Heart mitochondrial proteome after muscle-specific Ssbp1 knockout in 11-week-old mice

Ssbp1 encodes mtSSB, which binds single-stranded mitochondrial DNA and is required to start mtDNA replication. Here it was deleted in heart and skeletal muscle by cre expressed from the muscle creatine kinase promoter. Purified heart mitochondria from the knockout mice were compared with those from floxed controls without cre. Without mtSSB the heart loses most of its mtDNA, and with it the mtDNA-encoded respiratory chain subunits.

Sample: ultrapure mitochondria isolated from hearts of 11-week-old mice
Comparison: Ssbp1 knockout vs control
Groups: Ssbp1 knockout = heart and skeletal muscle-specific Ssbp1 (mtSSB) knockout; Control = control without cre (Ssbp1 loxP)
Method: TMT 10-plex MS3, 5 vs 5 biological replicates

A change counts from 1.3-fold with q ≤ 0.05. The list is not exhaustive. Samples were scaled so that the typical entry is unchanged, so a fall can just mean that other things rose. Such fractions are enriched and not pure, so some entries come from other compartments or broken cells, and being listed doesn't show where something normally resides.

Of 1238 proteins compared, 73 were higher and 72 lower in “Ssbp1 knockout” than in “Control”.

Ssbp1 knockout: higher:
gene	accession	protein_name	fold	replicates_agreeing
Mthfd2	P18155	Bifunctional methylenetetrahydrofolate dehydrogenase/cyclohydrolase, mitochondrial	26×	5/5
Pycr1	Q922W5	Pyrroline-5-carboxylate reductase 1, mitochondrial	17×	5/5
Aldh18a1	Q9Z110	Delta-1-pyrroline-5-carboxylate synthase	14×	5/5
Maoa	Q64133	Amine oxidase [flavin-containing] A	12×	5/5
Mthfd1l	Q3V3R1	Monofunctional C1-tetrahydrofolate synthase, mitochondrial	9.6×	5/5
Cyb5r1	Q9DB73	NADH-cytochrome b5 reductase 1	6.9×	5/5
Aldh1l2	Q8K009	Mitochondrial 10-formyltetrahydrofolate dehydrogenase	5.2×	5/5
Pck2	Q8BH04	Phosphoenolpyruvate carboxykinase [GTP], mitochondrial	5.1×	5/5
Grpel2	O88396	GrpE protein homolog 2, mitochondrial	4.8×	5/5
Chchd10	Q7TNL9	Coiled-coil-helix-coiled-coil-helix domain containing 10	4.7×	5/5
Lgals3	P16110	Galectin-3	4.6×	5/5
Rars1	Q9D0I9	Arginine--tRNA ligase, cytoplasmic	4.5×	5/5
Stbd1	Q8C7E7	Starch-binding domain-containing protein 1	4.2×	5/5
Stoml2	Q99JB2	Stomatin-like protein 2, mitochondrial	3.8×	5/5
Gars1	Q9CZD3	Glycine--tRNA ligase	3.7×	5/5
Pycr2	Q922Q4	Pyrroline-5-carboxylate reductase 2	3.7×	5/5
Shmt2	Q9CZN7	Serine hydroxymethyltransferase, mitochondrial	3.6×	5/5
Lonp1	Q8CGK3	Lon protease homolog, mitochondrial	3.6×	5/5
Ghitm	Q91VC9	Growth hormone-inducible transmembrane protein	3.5×	5/5
Dnajc15	Q78YY6	DnaJ homolog subfamily C member 15	3.4×	5/5
Pisd	Q8BSF4	Phosphatidylserine decarboxylase proenzyme, mitochondrial	3.2×	5/5
Acot2	Q9QYR9	Acyl-coenzyme A thioesterase 2, mitochondrial	3.2×	5/5
Hax1	O35387	HCLS1-associated protein X-1	2.9×	5/5
Coq8b	Q566J8	Atypical kinase COQ8B, mitochondrial	2.7×	5/5
Mcu	Q3UMR5	Calcium uniporter protein, mitochondrial	2.6×	5/5
Polrmt	Q8BKF1	DNA-directed RNA polymerase, mitochondrial	2.6×	5/5
Afg3l1	Q920A7	Mitochondrial inner membrane m-AAA protease component AFG3L1	2.5×	5/5
Cyp27a1	Q9DBG1	Sterol 26-hydroxylase, mitochondrial	2.5×	5/5
Pdss2	Q33DR3	All trans-polyprenyl-diphosphate synthase PDSS2	2.5×	5/5
Pnpo	Q91XF0	Pyridoxine-5'-phosphate oxidase	2.4×	5/5
Hddc2	Q3SXD3	5'-deoxynucleotidase HDDC2	2.4×	5/5
Jakmip3	Q5DTN8	Janus kinase and microtubule-interacting protein 3	2.3×	5/5
Htatip2	Q9Z2G9	Protein HTATIP2	2.3×	5/5
Comtd1	Q8BIG7	Catechol O-methyltransferase domain-containing protein 1	2.3×	5/5
Hebp1	Q9R257	Heme-binding protein 1	2.3×	5/5
Rexo2	Q9D8S4	Oligoribonuclease, mitochondrial	2.2×	5/5
Hspa9	P38647	Stress-70 protein, mitochondrial	2.2×	5/5
Spg7	Q3ULF4	Mitochondrial inner membrane m-AAA protease component paraplegin	2.2×	5/5
Cox14	Q8BH51	Cytochrome c oxidase assembly protein COX14	2.2×	5/5
Cyb5r3	Q9DCN2	NADH-cytochrome b5 reductase 3	2.2×	5/5
Surf1	P09925	Surfeit locus protein 1	2.1×	5/5
Stx17	Q9D0I4	Syntaxin-17	2.1×	5/5
Afg3l2	Q8JZQ2	Mitochondrial inner membrane m-AAA protease component AFG3L2	2.1×	5/5
Pnpla8	Q8K1N1	Calcium-independent phospholipase A2-gamma	2.1×	5/5
Antkmt	Q501J2	Adenine nucleotide translocase lysine N-methyltransferase	2×	5/5
Gfer	P56213	FAD-linked sulfhydryl oxidase ALR	2×	5/5
Smim20	D3Z7Q2	Small integral membrane protein 20	2×	5/5
Hspe1	Q64433	10 kDa heat shock protein, mitochondrial	2×	5/5
Hibadh	Q99L13	3-hydroxyisobutyrate dehydrogenase, mitochondrial	2×	5/5
Gtpbp6	Q3U6U5	Putative GTP-binding protein 6	2×	5/5
Pam16	Q9CQV1	Mitochondrial import inner membrane translocase subunit TIM16	1.9×	5/5
Lap3	Q9CPY7	Cytosol aminopeptidase	1.9×	5/5
P33monox	Q9DBN4	Putative monooxygenase p33MONOX	1.9×	5/5
Nme6	O88425	Nucleoside diphosphate kinase 6	1.9×	5/5
Suclg2	Q9Z2I8	Succinate--CoA ligase [GDP-forming] subunit beta, mitochondrial	1.9×	5/5
Atad3a	Q925I1	ATPase family AAA domain-containing protein 3A	1.8×	5/5
Pde12	Q3TIU4	2',5'-phosphodiesterase 12	1.8×	5/5
Acot9/Acot10	Q9R0X4	Acyl-coenzyme A thioesterase 9, mitochondrial	1.8×	5/5
Immp1l	Q9CQU8	Mitochondrial inner membrane protease subunit 1	1.8×	5/5
Timm44	O35857	Mitochondrial import inner membrane translocase subunit TIM44	1.8×	5/5
Nfu1	Q9QZ23	NFU1 iron-sulfur cluster scaffold homolog, mitochondrial	1.8×	5/5
Timmdc1	Q8BUY5	Complex I assembly factor TIMMDC1, mitochondrial	1.8×	5/5
Metap1d	Q9CPW9	Methionine aminopeptidase 1D, mitochondrial	1.8×	5/5
Micu2	Q8CD10	Calcium uptake protein 2, mitochondrial	1.8×	5/5
Sco2	Q8VCL2	Protein SCO2 homolog, mitochondrial	1.8×	5/5
Snapc4	Q8BP86	snRNA-activating protein complex subunit 4	1.7×	5/5
Them4	Q3UUI3	Acyl-coenzyme A thioesterase THEM4	1.7×	5/5
Chchd6	Q91VN4	MICOS complex subunit Mic25	1.6×	5/5
Pgam5	Q8BX10	Serine/threonine-protein phosphatase PGAM5, mitochondrial	1.6×	5/5
Dnaja3	Q99M87	DnaJ homolog subfamily A member 3, mitochondrial	1.6×	5/5
Clpx	Q9JHS4	ATP-dependent clpX-like chaperone, mitochondrial	1.5×	5/5
Hars2	Q99KK9	Histidine--tRNA ligase, mitochondrial	1.5×	5/5
Nudt8	Q9CR24	Mitochondrial coenzyme A diphosphatase NUDT8	1.5×	5/5

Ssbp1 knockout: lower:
gene	accession	protein_name	fold	replicates_agreeing
Ssbp1	Q9CYR0	Single-stranded DNA-binding protein, mitochondrial	14×	5/5
Ndufa6	Q9CQZ5	NADH dehydrogenase [ubiquinone] 1 alpha subcomplex subunit 6	7.8×	5/5
Grb10	Q60760	Growth factor receptor-bound protein 10	6.8×	5/5
Ndufb1	P0DN34	NADH dehydrogenase [ubiquinone] 1 beta subcomplex subunit 1	6.8×	5/5
Uqcr11	Q9CPX8	Cytochrome b-c1 complex subunit 10	6.6×	5/5
Uqcrb	Q9D855	Cytochrome b-c1 complex subunit 7	6.4×	5/5
Uqcrc2	Q9DB77	Cytochrome b-c1 complex subunit 2, mitochondrial	6.3×	5/5
Ndufb4	Q9CQC7	NADH dehydrogenase [ubiquinone] 1 beta subcomplex subunit 4	6.3×	5/5
Uqcrfs1	Q9CR68	Cytochrome b-c1 complex subunit Rieske, mitochondrial	6.2×	5/5
Ndufa7	Q9Z1P6	NADH dehydrogenase [ubiquinone] 1 alpha subcomplex subunit 7	6×	5/5
Ndufa1	O35683	NADH dehydrogenase [ubiquinone] 1 alpha subcomplex subunit 1	5.6×	5/5
Ndufs4	Q9CXZ1	NADH dehydrogenase [ubiquinone] iron-sulfur protein 4, mitochondrial	5.4×	5/5
Ndufs6	P52503	NADH dehydrogenase [ubiquinone] iron-sulfur protein 6, mitochondrial	5.2×	5/5
Ndufb9	Q9CQJ8	NADH dehydrogenase [ubiquinone] 1 beta subcomplex subunit 9	5.2×	5/5
Ndufb8	Q9D6J5	NADH dehydrogenase [ubiquinone] 1 beta subcomplex subunit 8, mitochondrial	5.2×	5/5
Ndufs1	Q91VD9	NADH-ubiquinone oxidoreductase 75 kDa subunit, mitochondrial	5.1×	5/5
Ndufs5	Q99LY9	NADH dehydrogenase [ubiquinone] iron-sulfur protein 5	5.1×	5/5
Uqcrq	Q9CQ69	Cytochrome b-c1 complex subunit 8	5×	5/5
Ndufb7	Q9CR61	NADH dehydrogenase [ubiquinone] 1 beta subcomplex subunit 7	4.9×	5/5
Acsl6	Q91WC3	Long-chain-fatty-acid--CoA ligase 6	4.7×	5/5
Ndufa10	Q99LC3	NADH dehydrogenase [ubiquinone] 1 alpha subcomplex subunit 10, mitochondrial	4.6×	5/5
Ndufa12	Q7TMF3	NADH dehydrogenase [ubiquinone] 1 alpha subcomplex subunit 12	4.6×	5/5
Ndufa8	Q9DCJ5	NADH dehydrogenase [ubiquinone] 1 alpha subcomplex subunit 8	4.4×	5/5
Ndufb3	Q9CQZ6	NADH dehydrogenase [ubiquinone] 1 beta subcomplex subunit 3	4.4×	5/5
Ndufa9	Q9DC69	NADH dehydrogenase [ubiquinone] 1 alpha subcomplex subunit 9, mitochondrial	4.3×	5/5
Ndufa2	Q9CQ75	NADH dehydrogenase [ubiquinone] 1 alpha subcomplex subunit 2	4.2×	5/5
Ndufa13	Q9ERS2	NADH dehydrogenase [ubiquinone] 1 alpha subcomplex subunit 13	4.1×	5/5
Ndufv2	Q9D6J6	NADH dehydrogenase [ubiquinone] flavoprotein 2, mitochondrial	4.1×	5/5
Ndufa11	Q9D8B4	NADH dehydrogenase [ubiquinone] 1 alpha subcomplex subunit 11	4×	5/5
Ndufb6	Q3UIU2	NADH dehydrogenase [ubiquinone] 1 beta subcomplex subunit 6	3.9×	5/5
Ndufb10	Q9DCS9	NADH dehydrogenase [ubiquinone] 1 beta subcomplex subunit 10	3.6×	5/5
Ndufs7	Q9DC70	NADH dehydrogenase [ubiquinone] iron-sulfur protein 7, mitochondrial	3.6×	5/5
Ndufa5	Q9CPP6	NADH dehydrogenase [ubiquinone] 1 alpha subcomplex subunit 5	3.4×	5/5
Ndufb11	O09111	NADH dehydrogenase [ubiquinone] 1 beta subcomplex subunit 11, mitochondrial	3.4×	5/5
Uqcc3	Q8K2T4	Ubiquinol-cytochrome-c reductase complex assembly factor 3	3.4×	5/5
Plin3	Q9DBG5	Perilipin-3	3.3×	5/5
Ndufs3	Q9DCT2	NADH dehydrogenase [ubiquinone] iron-sulfur protein 3, mitochondrial	3.3×	5/5
Ndufa3	Q9CQ91	NADH dehydrogenase [ubiquinone] 1 alpha subcomplex subunit 3	3.2×	5/5
Mtnd4	P03911	NADH-ubiquinone oxidoreductase chain 4	3.2×	5/5
Ndufb5	Q9CQH3	NADH dehydrogenase [ubiquinone] 1 beta subcomplex subunit 5, mitochondrial	3.1×	5/5
Tfam	P40630	Transcription factor A, mitochondrial	3.1×	5/5
Ndufs8	Q8K3J1	NADH dehydrogenase [ubiquinone] iron-sulfur protein 8, mitochondrial	3×	5/5
Cox6a2	P43023	Cytochrome c oxidase subunit 6A2, mitochondrial	2.9×	5/5
Ndufa4	Q62425	Cytochrome c oxidase subunit NDUFA4	2.8×	5/5
Cox6b1	P56391	Cytochrome c oxidase subunit 6B1	2.7×	5/5
Cox5b	P19536	Cytochrome c oxidase subunit 5B, mitochondrial	2.7×	5/5
D2hgdh	Q8CIM3	D-2-hydroxyglutarate dehydrogenase, mitochondrial	2.6×	5/5
Acox1	Q9R0H0	Peroxisomal acyl-coenzyme A oxidase 1	2.6×	5/5
Slirp	Q9D8T7	SRA stem-loop-interacting RNA-binding protein, mitochondrial	2.3×	5/5
Cox6c	Q9CPQ1	Cytochrome c oxidase subunit 6C	2.3×	5/5
Coq10a	A0A1W2P7G5	Coenzyme Q-binding protein COQ10 homolog B, mitochondrial	2.2×	5/5
Abat	P61922	4-aminobutyrate aminotransferase, mitochondrial	2.1×	5/5
Ndufv1	Q91YT0	NADH dehydrogenase [ubiquinone] flavoprotein 1, mitochondrial	2.1×	5/5
Plin5	Q8BVZ1	Perilipin-5	2.1×	5/5
Alas1	Q8VC19	5-aminolevulinate synthase, non-specific, mitochondrial	2×	5/5
Cox4i1	P19783	Cytochrome c oxidase subunit 4 isoform 1, mitochondrial	1.9×	5/5
Coq8a	Q60936	Atypical kinase COQ8A, mitochondrial	1.9×	5/5
Lrpprc	Q6PB66	Leucine-rich PPR motif-containing protein, mitochondrial	1.9×	5/5
Mrps33	Q9D2R8	Small ribosomal subunit protein mS33	1.8×	5/5
Ezr	P26040	Ezrin	1.8×	5/5
Hsd17b4	P51660	Peroxisomal multifunctional enzyme type 2	1.8×	5/5
Chchd1	Q9CQA6	Small ribosomal subunit protein mS37	1.8×	5/5
Mrps14	Q9CR88	Small ribosomal subunit protein uS14m	1.7×	5/5
Spr	G3UXX3	Sepiapterin reductase	1.7×	5/5
Coq9	Q8K1Z0	Ubiquinone biosynthesis protein COQ9, mitochondrial	1.6×	5/5
Mrpl39	Q9JKF7	Large ribosomal subunit protein mL39	1.6×	5/5
Coq6	Q8R1S0	Ubiquinone biosynthesis monooxygenase COQ6, mitochondrial	1.6×	5/5
Trak1	Q6PD31	Trafficking kinesin-binding protein 1	1.6×	5/5
Mrps7	Q80X85	Small ribosomal subunit protein uS7m	1.6×	5/5
Atp5mk	Q78IK2	ATP synthase F(0) complex subunit k, mitochondrial	1.5×	5/5
Endog	O08600	Endonuclease G, mitochondrial	1.5×	5/5
Mrps2	Q924T2	Small ribosomal subunit protein uS2m	1.5×	5/5

Nuclear-encoded subunits of complex I and complex III are much reduced. They are most likely destabilized because their mtDNA-encoded partners are missing. Among the increased proteins are enzymes of mitochondrial one-carbon metabolism (Mthfd2, Mthfd1l, Aldh1l2, Shmt2), of proline synthesis (Pycr1, Aldh18a1) and Pck2; this set is typical of the mitochondrial integrated stress response seen in respiratory chain deficiency.